Title: RHTO_07799 – Exopolyphosphatase in Rhodotorula toruloides

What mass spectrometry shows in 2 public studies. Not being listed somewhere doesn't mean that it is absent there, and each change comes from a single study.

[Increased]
- Rhodotorula toruloides CBS 14 cells grown in batch bioreactor cultures under nitrogen limitation; xylose vs glucose as sole carbon source: 1.9× (n=3)
- Rhodotorula toruloides cells grown on xylose in batch bioreactors; 120 h stationary phase vs 48 h exponential phase: 1.7× (n=3)
- Rhodotorula toruloides cells grown on xylose in batch bioreactors; 168 h late stationary phase vs 48 h exponential phase: 4.1× (n=3)